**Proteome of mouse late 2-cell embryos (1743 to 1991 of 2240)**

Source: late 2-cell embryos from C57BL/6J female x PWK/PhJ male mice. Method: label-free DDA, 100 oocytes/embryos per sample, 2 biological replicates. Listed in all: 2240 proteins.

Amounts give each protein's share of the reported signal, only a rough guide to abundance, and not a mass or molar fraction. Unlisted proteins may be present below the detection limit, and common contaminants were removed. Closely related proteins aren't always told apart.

| gene | share (ppm) | seen in |
| --- | --- | --- |
| Ehd3 | 8.7 | 2/2 |
| Nsun2 | 8.7 | 2/2 |
| Abi1 | 8.7 | 2/2 |
| Arhgef16 | 8.6 | 1/2 |
| Nono | 8.6 | 2/2 |
| Rasa2 | 8.6 | 1/2 |
| Wdr20 | 8.6 | 1/2 |
| Sec11a | 8.6 | 2/2 |
| Zwilch | 8.5 | 1/2 |
| Dgat1 | 8.5 | 1/2 |
| Drg1 | 8.5 | 1/2 |
| Erh | 8.5 | 1/2 |
| Ppp6c | 8.4 | 1/2 |
| Uqcrq | 8.4 | 1/2 |
| Rubcn | 8.4 | 1/2 |
| Fip1l1 | 8.4 | 1/2 |
| Tpr | 8.4 | 2/2 |
| Nubpl | 8.3 | 1/2 |
| Abhd6 | 8.2 | 2/2 |
| Sec16a | 8.2 | 1/2 |
| Rdh14 | 8.2 | 2/2 |
| Mrrf | 8.2 | 1/2 |
| Cds2 | 8.2 | 1/2 |
| Nherf1 | 8.1 | 1/2 |
| Kcmf1 | 8.1 | 2/2 |
| Ccna2 | 8.1 | 2/2 |
| Hbs1l | 8 | 2/2 |
| Hmgcl | 8 | 2/2 |
| Nup214 | 8 | 1/2 |
| Lyrm4 | 8 | 1/2 |
| Aven | 8 | 1/2 |
| Gnpat | 8 | 1/2 |
| Gch1 | 7.9 | 1/2 |
| Cops9 | 7.9 | 1/2 |
| Hdgf | 7.9 | 1/2 |
| Tbc1d1 | 7.9 | 2/2 |
| Cdc34 | 7.8 | 1/2 |
| Chp1 | 7.8 | 2/2 |
| Dusp12 | 7.8 | 2/2 |
| Srpk1 | 7.8 | 1/2 |
| Pgrmc1 | 7.8 | 1/2 |
| Pigt | 7.8 | 2/2 |
| Fbxo15 | 7.8 | 1/2 |
| Xpo5 | 7.7 | 1/2 |
| Kif2c | 7.7 | 1/2 |
| Dguok | 7.7 | 2/2 |
| Ndufa8 | 7.7 | 1/2 |
| Atp5mf | 7.7 | 1/2 |
| Mat1a | 7.6 | 1/2 |
| Hras | 7.6 | 1/2 |
| Dusp14 | 7.6 | 2/2 |
| Specc1l | 7.6 | 1/2 |
| Brap | 7.5 | 1/2 |
| U2af2 | 7.5 | 1/2 |
| Arf6 | 7.5 | 1/2 |
| Rap1a | 7.5 | 2/2 |
| Pacs1 | 7.4 | 1/2 |
| Psmg1 | 7.4 | 2/2 |
| Rps15 | 7.3 | 1/2 |
| Ube4a | 7.3 | 2/2 |
| Anxa5 | 7.3 | 2/2 |
| Spart | 7.3 | 1/2 |
| Apip | 7.3 | 2/2 |
| Vcpkmt | 7.3 | 1/2 |
| Swi5 | 7.3 | 1/2 |
| Trappc11 | 7.2 | 1/2 |
| Far1 | 7.2 | 2/2 |
| Pan3 | 7.2 | 2/2 |
| Rpl38 | 7.2 | 1/2 |
| Ppm1f | 7.2 | 1/2 |
| Tm7sf3 | 7.1 | 1/2 |
| Ptpn23 | 7.1 | 2/2 |
| Ttk | 7 | 1/2 |
| Pdcd6 | 7 | 1/2 |
| Prps1/Prps2 | 7 | 1/2 |
| Uqcc1 | 7 | 1/2 |
| Wnk1 | 7 | 1/2 |
| Snrpd3 | 7 | 1/2 |
| Cert1 | 7 | 2/2 |
| Drap1 | 6.9 | 2/2 |
| Oog2 | 6.9 | 2/2 |
| Acad9 | 6.9 | 1/2 |
| Ppp6r1 | 6.9 | 1/2 |
| Stxbp2 | 6.9 | 2/2 |
| Nxn | 6.9 | 2/2 |
| Ppp1cb | 6.8 | 1/2 |
| Dctn3 | 6.8 | 2/2 |
| Rpl35 | 6.8 | 1/2 |
| Psip1 | 6.8 | 1/2 |
| Ndufaf5 | 6.8 | 1/2 |
| Acaa1b | 6.7 | 1/2 |
| Ndufb8 | 6.7 | 1/2 |
| Hint2 | 6.7 | 1/2 |
| Pank1 | 6.6 | 1/2 |
| Rabggtb | 6.6 | 1/2 |
| Phf14 | 6.6 | 1/2 |
| Stambp | 6.6 | 2/2 |
| Pex3 | 6.5 | 1/2 |
| Otud6b | 6.5 | 1/2 |
| Rab27a | 6.5 | 1/2 |
| Matr3 | 6.5 | 1/2 |
| Patj | 6.5 | 2/2 |
| Txndc9 | 6.5 | 1/2 |
| Nfu1 | 6.5 | 1/2 |
| Gtf2b | 6.4 | 1/2 |
| Rbm39 | 6.4 | 1/2 |
| Mapkap1 | 6.4 | 1/2 |
| Prep | 6.4 | 1/2 |
| Tmem43 | 6.4 | 1/2 |
| Gss | 6.4 | 2/2 |
| Lmna | 6.4 | 1/2 |
| Acp6 | 6.3 | 1/2 |
| Ptpn18 | 6.3 | 1/2 |
| Trmt11 | 6.3 | 1/2 |
| Isoc1 | 6.3 | 1/2 |
| Scrn2 | 6.3 | 2/2 |
| Nipsnap3b | 6.3 | 1/2 |
| Ctsb | 6.2 | 1/2 |
| Ninj2 | 6.2 | 1/2 |
| Ssr4 | 6.2 | 1/2 |
| Tkfc | 6.2 | 1/2 |
| Ap2m1 | 6.1 | 1/2 |
| Lmnb1 | 6.1 | 1/2 |
| Snrpd2 | 6.1 | 1/2 |
| Umps | 6.1 | 1/2 |
| Sh3gl1 | 6 | 1/2 |
| Cds1 | 6 | 1/2 |
| Mtfr2 | 6 | 1/2 |
| U2af1 | 6 | 1/2 |
| Safb/Safb2 | 5.9 | 1/2 |
| Snx18 | 5.9 | 1/2 |
| Map3k19 | 5.9 | 1/2 |
| Gtpbp1 | 5.9 | 1/2 |
| Usp4 | 5.9 | 1/2 |
| Men1 | 5.9 | 1/2 |
| Gstz1 | 5.9 | 2/2 |
| Acsl3 | 5.8 | 1/2 |
| Pole3 | 5.8 | 1/2 |
| Meak7 | 5.8 | 1/2 |
| Dynlt1 | 5.8 | 1/2 |
| Rnf34 | 5.8 | 1/2 |
| Kpna1 | 5.8 | 2/2 |
| Fnbp1l | 5.8 | 1/2 |
| Txnrd3 | 5.8 | 1/2 |
| Fut11 | 5.7 | 1/2 |
| Tpm3 | 5.7 | 1/2 |
| Coq9 | 5.7 | 1/2 |
| Dcaf11 | 5.7 | 1/2 |
| Dgke | 5.7 | 2/2 |
| Ptrh2 | 5.7 | 2/2 |
| Pex19 | 5.7 | 1/2 |
| Lrch4 | 5.7 | 1/2 |
| Scyl1 | 5.6 | 1/2 |
| Agpat2 | 5.6 | 1/2 |
| Mon2 | 5.6 | 2/2 |
| Wdr13 | 5.6 | 2/2 |
| Tecr | 5.6 | 1/2 |
| Naa11 | 5.6 | 1/2 |
| Gga3 | 5.6 | 1/2 |
| Sfr1 | 5.6 | 1/2 |
| Shroom2 | 5.6 | 2/2 |
| Cars2 | 5.6 | 1/2 |
| Sirt2 | 5.5 | 1/2 |
| Adprs | 5.5 | 1/2 |
| Mpc2 | 5.5 | 1/2 |
| Rcc1 | 5.5 | 1/2 |
| Mycbp | 5.5 | 1/2 |
| Aurka | 5.5 | 1/2 |
| Ubp1 | 5.5 | 1/2 |
| Mycbp2 | 5.5 | 1/2 |
| Cog2 | 5.5 | 2/2 |
| Ap3s1 | 5.4 | 1/2 |
| Hint3 | 5.4 | 1/2 |
| Sf3a1 | 5.4 | 1/2 |
| Slc35b2 | 5.4 | 1/2 |
| Elac2 | 5.4 | 1/2 |
| Smug1 | 5.3 | 1/2 |
| Kif11 | 5.3 | 1/2 |
| G3bp1 | 5.3 | 1/2 |
| Golph3 | 5.3 | 1/2 |
| Rdh10 | 5.3 | 1/2 |
| Pigu | 5.3 | 2/2 |
| Afap1l2 | 5.3 | 1/2 |
| Dipk2a | 5.3 | 1/2 |
| Kdm1b | 5.3 | 1/2 |
| Eif2b5 | 5.2 | 1/2 |
| Lmf2 | 5.2 | 1/2 |
| Pdcd2l | 5.2 | 1/2 |
| Cirbp | 5.2 | 1/2 |
| Ilf2 | 5.1 | 1/2 |
| Q9CYI0 | 5.1 | 1/2 |
| Oxr1 | 5.1 | 1/2 |
| Ahcyl2 | 5.1 | 1/2 |
| Stk38l | 5.1 | 1/2 |
| Pex6 | 5.1 | 1/2 |
| Ttc5 | 5.1 | 1/2 |
| Bdh1 | 5 | 1/2 |
| Tomm40 | 5 | 1/2 |
| Trafd1 | 5 | 1/2 |
| Abcf2 | 5 | 1/2 |
| Thg1l | 4.9 | 1/2 |
| Ntpcr | 4.9 | 1/2 |
| Slc16a1 | 4.9 | 1/2 |
| Spcs1 | 4.9 | 1/2 |
| Nudt14 | 4.9 | 1/2 |
| Sar1b | 4.9 | 1/2 |
| Ninj1 | 4.9 | 1/2 |
| Surf1 | 4.9 | 1/2 |
| Abhd11 | 4.8 | 1/2 |
| Ndufv3 | 4.8 | 1/2 |
| Llgl2 | 4.8 | 2/2 |
| Usp30 | 4.8 | 1/2 |
| Arfgef1 | 4.8 | 1/2 |
| Stx16 | 4.8 | 1/2 |
| Spg7 | 4.8 | 1/2 |
| Hsd17b12 | 4.8 | 1/2 |
| Kif2a | 4.8 | 1/2 |
| Rheb | 4.7 | 1/2 |
| Slc25a20 | 4.6 | 1/2 |
| Lsm12 | 4.6 | 1/2 |
| Hspbp1 | 4.6 | 1/2 |
| Gosr2 | 4.6 | 2/2 |
| Mars1 | 4.6 | 1/2 |
| Garem1 | 4.6 | 1/2 |
| Mark2 | 4.5 | 1/2 |
| Nlrp9c | 4.5 | 1/2 |
| Mia3 | 4.5 | 1/2 |
| Hagh | 4.5 | 1/2 |
| Add1 | 4.5 | 1/2 |
| Scoc | 4.4 | 1/2 |
| Sumo1 | 4.4 | 1/2 |
| Rab12 | 4.4 | 1/2 |
| Itga6 | 4.4 | 1/2 |
| Cers6 | 4.4 | 1/2 |
| Nup88 | 4.4 | 1/2 |
| Eif2b4 | 4.3 | 1/2 |
| Dkc1 | 4.3 | 1/2 |
| Rock1 | 4.3 | 1/2 |
| Snx11 | 4.3 | 1/2 |
| Clu | 4.3 | 1/2 |
| Smim14 | 4.3 | 1/2 |
| Gid8 | 4.3 | 1/2 |
| Gcsh | 4.2 | 1/2 |
| Srp14 | 4.2 | 1/2 |
| Abcc1 | 4.2 | 1/2 |
| Serpinb6 | 4.2 | 1/2 |
| Wdr26 | 4.2 | 1/2 |
| Ptgr2 | 4.2 | 1/2 |
| Abcb9 | 4.2 | 1/2 |